Os03g0760700 (aspartate-semialdehyde dehydrogenase), Oryza sativa

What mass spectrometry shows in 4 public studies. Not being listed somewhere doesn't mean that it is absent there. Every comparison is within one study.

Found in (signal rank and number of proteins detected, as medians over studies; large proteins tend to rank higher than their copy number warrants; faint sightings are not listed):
• cultured cells  rank 280 of 1900 (1 study)
• seed  rank 780 of 6000 (1 study)
• leaf  rank 900 of 7700 (2 studies, 580 to 1200)

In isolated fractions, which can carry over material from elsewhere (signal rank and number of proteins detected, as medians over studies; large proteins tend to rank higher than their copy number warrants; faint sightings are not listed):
• mature grain, starch granules  rank 280 of 1200 (1 study)